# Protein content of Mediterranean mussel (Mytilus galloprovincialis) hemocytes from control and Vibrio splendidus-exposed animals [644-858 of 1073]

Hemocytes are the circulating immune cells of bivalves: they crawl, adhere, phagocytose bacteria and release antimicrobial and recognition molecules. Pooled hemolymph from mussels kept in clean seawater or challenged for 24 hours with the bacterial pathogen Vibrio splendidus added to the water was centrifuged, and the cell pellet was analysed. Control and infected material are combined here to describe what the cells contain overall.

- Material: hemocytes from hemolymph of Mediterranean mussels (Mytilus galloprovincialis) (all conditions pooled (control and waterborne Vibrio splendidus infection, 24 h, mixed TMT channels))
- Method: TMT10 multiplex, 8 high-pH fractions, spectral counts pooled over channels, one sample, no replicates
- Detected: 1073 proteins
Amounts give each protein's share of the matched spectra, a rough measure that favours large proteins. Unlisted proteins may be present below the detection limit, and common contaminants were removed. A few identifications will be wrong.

Rank	Gene	Name	Amount (%)
644	MGAL_10B072275	Apextrin C-terminal domain-containing protein	0.041
645	MGAL_10B060048	Uncharacterized protein	0.041
646	MGAL_10B058419	EF-hand domain-containing protein	0.041
647	MGAL_10B005683	Small ribosomal subunit protein uS12	0.041
648	MGAL_10B051891	EF-hand domain-containing protein	0.041
649	MGAL_10B008915	Costars domain-containing protein	0.041
650	MGAL_10B076882	Diaphanous 2	0.041
651	MGAL_10B059871	Prefoldin subunit 1	0.041
652	MGAL_10B059614	Uncharacterized protein	0.041
653	MGAL_10B011962	Uncharacterized protein	0.041
654	MGAL_10B001377	S-adenosylmethionine synthase	0.041
655	MGAL_10B009303	Copper transport protein ATOX1	0.041
656	MGAL_10B015334	Protein farnesyltransferase/geranylgeranyltransferase type-1 subunit alpha	0.041
657	MGAL_10B004106	26S proteasome regulatory subunit 6B	0.041
658	MGAL_10B092256A	RHD domain-containing protein	0.041
659	MGAL_10B004323	small monomeric GTPase	0.041
660	G5D8W3	fructose-bisphosphate aldolase	0.041
661	MGAL_10B058180	Uncharacterized protein	0.041
662	MGAL_10B011281	Ran-binding protein 3	0.041
663	MGAL_10B075948	Propionyl-CoA carboxylase beta chain, mitochondrial	0.041
664	MGAL_10B036759	Eukaryotic translation initiation factor 3 subunit D	0.041
665	MGAL_10B029424	Uncharacterized protein	0.041
666	MGAL_10B089846	C-type lectin domain-containing protein	0.041
667	MGAL_10B006595	Eukaryotic translation initiation factor 4H	0.041
668	MGAL_10B092306A	Phospholipase A2	0.041
669	MGAL_10B061518	Tyrosine-protein kinase	0.041
670	MGAL_10B090690	AMP-binding enzyme C-terminal domain-containing protein	0.041
671	MGAL_10B050832	NADH dehydrogenase [ubiquinone] flavoprotein 1, mitochondrial	0.041
672	MGAL_10B025177	Arsenite methyltransferase	0.041
673	MGAL_10B005185	Phenylalanyl-tRNA synthetase beta chain	0.041
674	MGAL_10B003642	Endoplasmic reticulum resident protein 44	0.041
675	macp	MACPF domain containing protein	0.041
676	MGAL_10B075695	C1q domain-containing protein	0.041
677	MGAL_10B038570	Serpin B	0.041
678	MGAL_10B034393	Splicing factor U2AF subunit	0.041
679	MGAL_10B082109	propionyl-CoA carboxylase	0.041
680	MGAL_10B036586	Ubiquitin-conjugating enzyme E2 N	0.041
681	MGAL_10B023626	Cathepsin D	0.041
682	MGAL_10B044150	3'(2'),5'-bisphosphate nucleotidase 1	0.041
683	MGAL_10B059472	Vacuolar protein sorting-associated protein 29	0.041
684	MGAL_10B092239B	Probable glutamine--tRNA ligase	0.041
685	MGAL_10B046681	Cytoplasmic FMR1-interacting protein	0.041
686	MGAL_10B005736	Patched 1	0.041
687	MGAL_10B088361	Neutral alpha-glucosidase AB	0.041
688	MGAL_10B041582	Disks large protein 1	0.041
689	MGAL_10B090183	Na(+)/H(+) exchange regulatory cofactor NHE-RF1	0.041
690	MGAL_10B067506	Complex I-49kD	0.041
691	MGAL_10B087211	Protein phosphatase 1B	0.041
692	MGAL_10B038663	Adenosylhomocysteinase	0.041
693	MGAL_10B077304	High mobility group protein B1	0.041
694	MgC1q9	Putative C1q domain containing protein MgC1q9	0.041
695	MGAL_10B055591	T-complex protein 1 subunit delta	0.041
696	MGAL_10B076822	Phosphoinositide phospholipase C	0.041
697	MGAL_10B086930	Eukaryotic translation initiation factor 3 subunit G	0.041
698	MGAL_10B063688	Glycine--tRNA ligase	0.041
699	MGAL_10B009946	Prefoldin subunit 4	0.041
700	MGAL_10B063927	Glycerol-3-phosphate dehydrogenase	0.041
701	MGAL_10B054127	W2 domain-containing protein	0.041
702	MGAL_10B071818	Uncharacterized protein	0.041
703	MGAL_10B025907	Large ribosomal subunit protein eL21	0.041
704	MGAL_10B049415	DnaJ homolog subfamily A member 2	0.041
705	MGAL_10B019699	Isoleucine--tRNA ligase, cytoplasmic	0.041
706	MGAL_10B093451	CSD domain-containing protein	0.041
707	MGAL_10B085457	Lipopolysaccharide-binding protein	0.041
708	MGAL_10B001090	Proteasome subunit beta	0.041
709	MGAL_10B060697	Translation initiation factor 3 subunit J	0.041
710	MGAL_10B033857	non-specific serine/threonine protein kinase	0.041
711	MGAL_10B085742	Calpain, invertebrate	0.041
712	MGAL_10B027263	small monomeric GTPase	0.041
713	MGAL_10B018585	Formin-like protein	0.041
714	MGAL_10B010794	Nucleolin	0.041
715	MGAL_10B037672	Uncharacterized protein	0.041
716	MGAL_10B071149	SAP domain-containing ribonucleoprotein	0.041
717	MGAL_10B063374	Peroxidase	0.033
718	MGAL_10B051678	Plasminogen activator inhibitor 1 RNA-binding protein	0.033
719	MGAL_10B068987	Glycine cleavage system P protein	0.033
720	MGAL_10B061133	Isochorismatase-like domain-containing protein	0.033
721	MGAL_10B010580	Uncharacterized protein	0.033
722	MGAL_10B069036	E3 ubiquitin-protein ligase NRDP1	0.033
723	MGAL_10B032262	Tripartite motif-containing protein 2/3	0.033
724	MGAL_10B027456	GDP-L-fucose synthase	0.033
725	MGAL_10B059173	Fibronectin type-III domain-containing protein	0.033
726	MGAL_10B072769	DnaJ homolog subfamily A member 1	0.033
727	MGAL_10B022696	C1q domain-containing protein	0.033
728	MGAL_10B047983	Ferritin	0.033
729	MGAL_10B032993	Uncharacterized protein	0.033
730	MGAL_10B065799	adenylate kinase	0.033
731	AM593_00724	C1q domain-containing protein	0.033
732	MGAL_10B090758	Apextrin C-terminal domain-containing protein	0.033
733	MGAL_10B080464	Ras-related protein Rab-8A	0.033
734	MGAL_10B058689	EH domain-containing protein 1	0.033
735	MGAL_10B091823	GMP reductase	0.033
736	MGAL_10B053858	Chromobox protein 1	0.033
737	MGAL_10B048265	Uncharacterized protein	0.033
738	MGAL_10B033904	ubiquitinyl hydrolase 1	0.033
739	MGAL_10B072338	Phosphoinositide-3-kinase, regulatory subunit	0.033
740	MGAL_10B055166	Probable aminopeptidase NPEPL1	0.033
741	MGAL_10B051120	Large ribosomal subunit protein uL22	0.033
742	MGAL_10B026016	Reticulon-like protein	0.033
743	MGAL_10B004524	Pyruvate dehydrogenase E1 component subunit beta	0.033
744	H2A.Z	Histone H2A	0.033
745	MGAL_10B009479	Kindlin 2	0.033
746	MGAL_10B076384	Thiaminase-2/PQQC domain-containing protein	0.033
747	MGAL_10B052103	Ankyrin	0.033
748	MGAL_10B084903	PARP-type domain-containing protein	0.033
749	MGAL_10B090182	Large ribosomal subunit protein eL22	0.033
750	MGAL_10B090098	Uncharacterized protein	0.033
751	MGAL_10B062351	Mitochondria-eating protein	0.033
752	MGAL_10B011172	2-amino-3-carboxymuconate-6-semialdehyde decarboxylase	0.033
753	MGAL_10B028071	Small ubiquitin-related modifier	0.033
754	AM593_05438	Dynein light chain	0.033
755	MGAL_10B063850	C1q domain-containing protein	0.033
756	MGAL_10B031320	MACPF domain-containing protein	0.033
757	MGAL_10B077345	C1q domain-containing protein	0.033
758	MGAL_10B077166	Fibroblast growth factor receptor 3	0.033
759	MGAL_10B031059	Ras-related protein Rab-14	0.033
760	MGAL_10B002486	Ubiquitin carboxyl-terminal hydrolase	0.033
761	MGAL_10B084041	Signal recognition particle receptor subunit beta	0.033
762	MGAL_10B092373A	ATP synthase-coupling factor 6, mitochondrial	0.033
763	MGAL_10B055906	MIR domain-containing protein	0.033
764	MGAL_10B047840	Eukaryotic peptide chain release factor subunit 1	0.033
765	MGAL_10B049730	Elongin-C	0.033
766	MGAL_10B089457	D-dopachrome decarboxylase	0.033
767	MGAL_10B039472	Uncharacterized protein	0.033
768	MGAL_10B039560	ATP synthase F1 subunit epsilon	0.033
769	MGAL_10B039842	Farnesoic acid O-methyl transferase domain-containing protein	0.033
770	MGAL_10B000413	Uncharacterized protein	0.033
771	MGAL_10B036649	Tubulin beta chain	0.033
772	MGAL_10B076934	Signal peptidase complex subunit 3	0.033
773	MGAL_10B054828	Small nuclear ribonucleoprotein Sm D1	0.033
774	MGAL_10B033853	C2 DOCK-type domain-containing protein	0.033
775	MGAL_10B015929	Peflin	0.033
776	MGAL_10B021873	Protein transport protein SEC61 subunit alpha	0.033
777	MGAL_10B044508	Protein dpy-30 homolog	0.033
778	MGAL_10B067292	Uncharacterized protein	0.033
779	AM593_09035	WSC domain-containing protein	0.033
780	G3EST5	Myticin C isoform k	0.033
781	MGAL_10B063956	Guanine nucleotide-binding protein G(i) subunit alpha	0.033
782	AM593_06205	Uncharacterized protein	0.033
783	AM593_03994	Apextrin C-terminal domain-containing protein	0.033
784	MGAL_10B064385	Sm protein B	0.033
785	OcDH	D-octopine dehydrogenase	0.033
786	MGAL_10B085492	Protein scribble	0.033
787	MGAL_10B054297	Uncharacterized protein	0.033
788	MGAL_10B051928	cysteine--tRNA ligase	0.033
789	MGAL_10B077900	Myosin XVI	0.033
790	MGAL_10B079592	Uncharacterized protein	0.033
791	MGAL_10B010679	NADH dehydrogenase [ubiquinone] 1 alpha subcomplex subunit 6	0.033
792	MGAL_10B070291	Large subunit ribosomal protein L37e	0.033
793	AM593_02449	Neuronal alpha-2 acetylcholine receptor subunit	0.033
794	AM593_03328	Uncharacterized protein	0.033
795	MGAL_10B070117	mitogen-activated protein kinase	0.033
796	MGAL_10B037013	DDHD domain-containing protein	0.033
797	MGAL_10B070249	Vacuolar protein sorting-associated protein 13A/C	0.033
798	MGAL_10B066324	Lissencephaly-1 homolog	0.033
799	MGAL_10B067607	Uncharacterized protein	0.033
800	MGAL_10B029702	Inorganic pyrophosphatase	0.033
801	MGAL_10B021751	Importin-7	0.033
802	MGAL_10B079722	Uncharacterized protein	0.033
803	MGAL_10B078685	Uncharacterized protein	0.033
804	MGAL_10B093804	H15 domain-containing protein	0.033
805	MGAL_10B089827	Histone-binding protein RBBP4	0.033
806	MGAL_10B030651	Lamin B	0.033
807	MGAL_10B064361	Phosphotransferase	0.033
808	MGAL_10B055162	V-type proton ATPase subunit F	0.033
809	MGAL_10B034749	IST1 homolog	0.033
810	MGAL_10B062529	RRM domain-containing protein	0.033
811	MGAL_10B042320	SH2 domain-containing protein	0.033
812	MGAL_10B045010	Lectin, mannose-binding 1	0.033
813	MGAL_10B018591	Gasdermin pore forming domain-containing protein	0.033
814	MGAL_10B077329	EF-hand domain-containing protein	0.033
815	MGAL_10B083704	p24 family protein delta-1	0.033
816	MGAL_10B036886	26S proteasome regulatory subunit N2	0.033
817	MGAL_10B061028	Transcription elongation regulator 1	0.033
818	MGAL_10B025990	C-1-tetrahydrofolate synthase, cytoplasmic	0.033
819	MGAL_10B008945	Eukaryotic translation initiation factor 3 subunit B	0.033
820	MGAL_10B053889	CXXC motif containing zinc binding protein	0.033
821	MGAL_10B058960	Cadherin EGF LAG seven-pass G-type receptor 1	0.033
822	MGAL_10B074270	SH3 domain-containing protein	0.033
823	MGAL_10B065590	Protein phosphatase 1E	0.033
824	MGAL_10B059313	OTU domain-containing protein	0.033
825	MGAL_10B028372	Large ribosomal subunit protein eL31	0.033
826	MGAL_10B083302	Myosin motor domain-containing protein	0.033
827	MGAL_10B009096	GDP-fucose protein O-fucosyltransferase 1	0.033
828	MGAL_10B030409	Amphiphysin	0.033
829	MGAL_10B018328	Eukaryotic translation initiation factor 3 subunit E	0.033
830	MGAL_10B092150	Nuclear autoantigenic sperm protein	0.033
831	MGAL_10B029158	Glutathione reductase	0.033
832	MGAL_10B055447	Eukaryotic translation initiation factor 2 subunit 1	0.033
833	MGAL_10B038051	Charged multivesicular body protein 5	0.033
834	MGAL_10B087080	Acetyltransferase component of pyruvate dehydrogenase complex	0.033
835	MGAL_10B070458	Switch-associated protein 70	0.033
836	MGAL_10B007158	Uncharacterized protein	0.033
837	MGAL_10B015436	Peptidase S9 prolyl oligopeptidase catalytic domain-containing protein	0.033
838	MGAL_10B088456	Proteasome subunit beta	0.033
839	MGAL_10B006652	Proline iminopeptidase	0.033
840	MGAL_10B087439	Amidase	0.033
841	MGAL_10B075138	Isocitrate dehydrogenase	0.033
842	MGAL_10B062503	Endophilin-B	0.033
843	MGAL_10B032260	MICOS complex subunit MIC60	0.033
844	MGAL_10B003787	Carboxylic ester hydrolase	0.033
845	MGAL_10B020945	Uncharacterized protein	0.033
846	MGAL_10B091645	Uncharacterized protein	0.033
847	MGAL_10B034411	CDV3-like protein	0.033
848	MGAL_10B089095	Calcyclin-binding protein	0.033
849	MGAL_10B017427	RNA helicase	0.033
850	AM593_10463	Death domain-containing protein	0.033
851	MGAL_10B055307	Uncharacterized protein	0.033
852	MGAL_10B080518	General vesicular transport factor p115	0.033
853	MGAL_10B019667	Superoxide dismutase	0.033
854	MGAL_10B087109	Apextrin C-terminal domain-containing protein	0.033
855	MGAL_10B007170	Uncharacterized protein	0.033
856	MGAL_10B083341	C-type lectin domain-containing protein	0.033
857	MGAL_10B042875	Glutathione S-transferase	0.033
858	MGAL_10B003371	cAMP-regulated phosphoprotein 19	0.033